Title: tssB1, Type VI secretion system sheath protein TssB1 in Pseudomonas aeruginosa

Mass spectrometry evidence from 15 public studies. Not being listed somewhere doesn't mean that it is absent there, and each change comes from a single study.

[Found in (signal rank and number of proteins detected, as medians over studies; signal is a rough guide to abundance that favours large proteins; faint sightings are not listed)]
- cultured cells  no. 540 of 2500 (12 studies, middle half 460 to 1100)
- intracellular in epithelial cells (Pseudomonas aeruginosa with Homo sapiens)  no. 950 of 4200 (1 study)
- cultured cells (Pseudomonas aeruginosa with Pseudomonas phage phiKZ)  no. 1000 of 3000 (2 studies, 360 to 1600)

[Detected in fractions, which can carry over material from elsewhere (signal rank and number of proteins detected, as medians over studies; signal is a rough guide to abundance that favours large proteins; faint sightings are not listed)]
- cultured cells, membranes  no. 790 of 3600 (1 study)
- cultured cells, soluble fraction  no. 660 of 2200 (1 study)

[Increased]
- Pseudomonas aeruginosa clinical isolate LESB58 grown in cation-adjusted Mueller-Hinton broth; carbenicillin (4 h) vs untreated 4 h control: 3.9x (n=4)
- Pseudomonas aeruginosa clinical isolate LESlike1 grown in cation-adjusted Mueller-Hinton broth; carbenicillin (4 h) vs untreated 4 h control: 11x (n=4)

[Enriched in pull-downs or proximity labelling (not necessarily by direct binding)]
- streptavidin enrichments of D3 probe-labelled proteins from Pseudomonas aeruginosa PAO1 cells; 100 µM D3 probe enrichment vs DMSO: 2.2x (n=4)